**Shikimic acid**

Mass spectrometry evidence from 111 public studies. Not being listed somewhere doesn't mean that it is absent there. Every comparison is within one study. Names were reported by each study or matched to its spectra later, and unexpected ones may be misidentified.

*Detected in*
  blood plasma (Homo sapiens): 10 studies
  feces (Homo sapiens): 7 studies
  liver (Mus musculus): 6 studies
  blood serum (Homo sapiens): 5 studies
  urine (Homo sapiens): 4 studies
  blood serum (Mus musculus): 4 studies
  leaf (Lactuca sativa): 3 studies
  blood plasma (Mus musculus): 3 studies
  shoot (Arabidopsis thaliana): 2 studies
  leaf (Arabidopsis thaliana): 2 studies
  root (Arabidopsis thaliana): 2 studies
  cerebrospinal fluid (Homo sapiens): 2 studies
  kidney (Mus musculus): 2 studies
  feces (Mus musculus): 2 studies
  bone marrow-derived macrophages (Mus musculus): 2 studies
  cecal contents (Mus musculus with Clostridium sporogenes): 2 studies
  feces (Mus musculus with Clostridium sporogenes): 2 studies
  urine (Mus musculus): 2 studies
  heart (Mus musculus): 2 studies
  leaf (Oryza sativa): 2 studies
  whole animal (Aphaenogaster picea): 1 study
  seedling (Arabidopsis thaliana): 1 study
  seedling shoots (Arabidopsis thaliana): 1 study
  inflorescence (Arabidopsis thaliana): 1 study
  blood plasma (Bos taurus): 1 study
  uterine fluid (Bos taurus): 1 study
  hypocotyl explant (Brassica napus): 1 study
  L1 larva (Caenorhabditis elegans): 1 study
  blood serum (Canis lupus familiaris): 1 study
  milk (Capra hircus): 1 study
  edible part (Capsicum annuum): 1 study
  larva (Danio rerio): 1 study
  whole body (Drosophila melanogaster): 1 study
  head (Drosophila melanogaster): 1 study
  fruit (Eriobotrya japonica): 1 study
  cultured cells (Escherichia coli): 1 study
  feces (Felis catus): 1 study
  edible part (Fragaria x ananassa): 1 study
  latex (Hevea brasiliensis): 1 study
  armpit skin surface (Homo sapiens): 1 study
  saliva (Homo sapiens): 1 study
  breast milk (Homo sapiens): 1 study
  jejunum lumen (Homo sapiens): 1 study
  liver (Homo sapiens): 1 study
  amniotic fluid (Homo sapiens): 1 study
  cerebellum (Homo sapiens): 1 study
  inferior temporal gyrus (Homo sapiens): 1 study
  MIA PaCa-2 cells (Homo sapiens): 1 study
  shoot (Hordeum vulgare): 1 study
  edible part (Lactuca sativa): 1 study
  edible part (Malus domestica): 1 study
  fruit (Malus domestica): 1 study
  juvenile (Metacarcinus magister): 1 study
  blood plasma (Mirounga angustirostris): 1 study
  gut (Mus musculus): 1 study
  lung (Mus musculus): 1 study
  feces (Mus musculus with Bacteroides acidifaciens): 1 study
  kidney cortex (Mus musculus): 1 study
  cecal contents (Mus musculus with Bacteroides thetaiotaomicron with Clostridium sporogenes with Escherichia coli): 1 study
  cecal contents (Mus musculus with Bacteroides thetaiotaomicron with Clostridium sporogenes with Escherichia coli with Clostridioides difficile): 1 study
  cecal contents (Mus musculus with Bacteroides thetaiotaomicron): 1 study
  feces (Mus musculus with Bacteroides thetaiotaomicron): 1 study
  cecum (Mus musculus with Escherichia coli): 1 study
  cecum (Mus musculus): 1 study
  cecal contents (Mus musculus): 1 study
  spleen (Mus musculus): 1 study
  dorsal root ganglion (Mus musculus): 1 study
  tongue (Mus musculus): 1 study
  bladder (Mus musculus): 1 study
  quadriceps muscle (Mus musculus): 1 study
  edible part (Musa acuminata): 1 study
  leaf (Nicotiana tabacum): 1 study
  leaf (Nicotiana tabacum with Cucumber mosaic virus): 1 study
  edible part (Ocimum basilicum): 1 study
  leaf (Ocimum basilicum): 1 study
  caryopsis (Oryza sativa): 1 study
  grain (Oryza sativa): 1 study
  whole plant (Oryza sativa): 1 study
  leaf (Panicum maximum): 1 study
  leaf (Populus tremula x Populus tremuloides): 1 study
  fruit (Prunus armeniaca): 1 study
  edible part (Prunus persica): 1 study
  edible part (Pyrus communis): 1 study
  duodenum (Rattus norvegicus): 1 study
  ileum (Rattus norvegicus): 1 study
  placenta (Rattus norvegicus): 1 study
  cultured cells (Saccharomyces cerevisiae): 1 study
  cultured cells (Salmonella enterica): 1 study
  ovary (Solanum lycopersicum): 1 study
  seed (Solanum lycopersicum with Solanum pimpinellifolium): 1 study
  edible part (Solanum lycopersicum): 1 study
  fruit (Solanum lycopersicum): 1 study
  edible part (Solanum tuberosum): 1 study
  mixed tissues (Taxus wallichiana): 1 study
  cultured cells (Toxoplasma gondii): 1 study
  flag leaf (Triticum aestivum): 1 study
  seed (Vigna unguiculata): 1 study
  wine (Vitis vinifera): 1 study
  kernel (Zea mays): 1 study
  leaf (Zea mays): 1 study
  leaf (Zea mays with Cochliobolus heterostrophus): 1 study
  shoot (Zea mays): 1 study
  gut (microbial community with Mus musculus): 1 study
  small intestine contents (microbial community with Mus musculus): 1 study
  dental plaque (microbial community with Homo sapiens): 1 study
  sea ice (microbial community): 1 study
  feces (microbial community with Canis lupus familiaris): 1 study
  cultured cells (microbial community): 1 study

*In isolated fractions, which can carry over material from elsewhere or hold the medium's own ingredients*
  cultured cells, culture medium (Acutalibacter muris): 1 study
  cultured cells, culture medium (Akkermansia muciniphila): 1 study
  cultured cells, culture medium (Bacteroides caecimuris): 1 study
  cultured cells, culture medium (Bifidobacterium animalis): 1 study
  cultured cells, culture medium (Blautia coccoides): 1 study
  cultured cells, culture medium (Clostridium innocuum): 1 study
  cultured cells, culture medium (Enterocloster clostridioformis): 1 study
  cultured cells, culture medium (Enterococcus faecalis): 1 study
  cultured cells, culture medium (Escherichia coli): 1 study
  cultured cells, culture medium (Flavonifractor plautii): 1 study
  cultured cells, culture medium (Limosilactobacillus reuteri): 1 study
  cultured cells, culture medium (Muribaculum intestinale): 1 study
  culture medium (Mus musculus): 1 study
  cultured cells, culture medium (Turicimonas muris): 1 study
  reactor water, culture medium (microbial community): 1 study

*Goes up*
  nonalcoholic fatty liver disease vs healthy control, in blood plasma of adult humans: 1.6× (n=18)
  streptomycin treatment vs untreated, in cecal contents of adult C57BL/6 mice: quantified only in Cecum streptomycin (n=4)
  12 days vs 0 days after inoculation, in spent medium from axenic Phaeodactylum tricornutum cultures: 18× (n=4)
  Bacteroides thetaiotaomicron mono-colonization vs germ-free, in feces of adult male Swiss Webster mice: 2.1× (n=4)
  green LED (510 nm) vs white fluorescent light, 1 day at 300 µmol/(m2 s), in third leaf of red leaf lettuce (cv. Banchu Red Fire) seedlings grown hydroponically: 2.5× (n=5)
  green LED (524 nm) vs white fluorescent light, 1 day at 300 µmol/(m2 s), in third leaf of red leaf lettuce (cv. Banchu Red Fire) seedlings grown hydroponically: 3.5× (n=5)
  red LED (680 nm) vs white fluorescent light, 1 day at 300 µmol/(m2 s), in third leaf of red leaf lettuce (cv. Banchu Red Fire) seedlings grown hydroponically: 3.8× (n=5)
  pollination vs no pollination at 2 days after anthesis, wild type, in ovaries of Micro-Tom tomato plants: 2.8× (n=6)
  procera mutant vs wild type, 2 days after anthesis, no pollination, in ovaries of Micro-Tom tomato plants: 2.3× (n=6)
  germinated 24 h (30 °C, 6 h light, 110% water) vs soaked 5 h, in seeds of cowpea (Vigna unguiculata): 6.5× (n=3)
  streptomycin treatment vs untreated, in lower small intestine contents of adult C57BL/6 mice: 2.9× (n=4)
  cows with metritis vs matched cows without metritis, on the day of metritis diagnosis, in uterine fluid of Holstein dairy cows: 2.7× (n=52)

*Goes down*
  convalescent COVID-19 with sustained antibodies vs healthy, in blood plasma of adult humans: 2× (n=17)
  convalescent COVID-19 with rapidly faded antibodies vs healthy, in blood plasma of adult humans: 3.4× (n=30)
  type 2 diabetes mellitus vs healthy control, in serum of adults: 3.8× (n=100)
  simplified microbiota colonization vs germ-free, in cecum content of 12-week-old mice: 22× (n=8)
  SPF microbiota colonization vs germ-free, in cecum content of 12-week-old mice: 30× (n=7)
  37 °C vs 30 °C growth temperature, in co-culture of Lentilactobacillus kefiri and Lactobacillus kefiranofaciens cells grown in MRS medium: 3.9× (n=10)
  Escherichia coli colonization vs germ-free, in feces of germ-free C57BL/6 mice: quantified only in germ-free (n=3)
  healthy human fecal microbiota transplantation vs untreated, in feces of gnotobiotic C57BL/6 mice colonized with ulcerative colitis patient gut microbiota: 4.3× (n=9)
  high temperature vs control temperature, 7 days, in flag leaves of bread wheat cultivar Sonalika: 9.3× (n=6)
  high temperature vs control temperature, 7 days, in flag leaves of stay-green bread wheat genotype: 2.4× (n=6)
  high temperature vs control temperature, 10 days, in flag leaves of stay-green bread wheat genotype: 5.6× (n=6)
  2.0% PEG6000 vs no PEG6000 in wild type, in leaves of in vitro cultured hybrid aspen T89 shoots: 1.9× (n=5)
  soaked 5 h vs control (unsoaked) seeds, in seeds of cowpea (Vigna unguiculata): 1.5× (n=3)
  Ky-2 plus NaCl vs NaCl alone, 10 h, in whole seedlings of Arabidopsis thaliana Col-0 grown in liquid culture: 3.2× (n=6)
  Ky-2 plus NaCl vs NaCl alone, 24 h, in whole seedlings of Arabidopsis thaliana Col-0 grown in liquid culture: 2.5× (n=5)
  Ky-2 vs untreated, no NaCl, in whole seedlings of Arabidopsis thaliana Col-0 grown in liquid culture: 2× (n=3)
  12 h vs 2 min after shift from high CO2 to ambient air, cytGLYK line, in shoots of 2-week-old Arabidopsis thaliana Col plants grown under high CO2: 1.9× (n=3)
  last week before death vs more than 12 weeks before death, in urine of patients with lung cancer: 1.8× (n=26)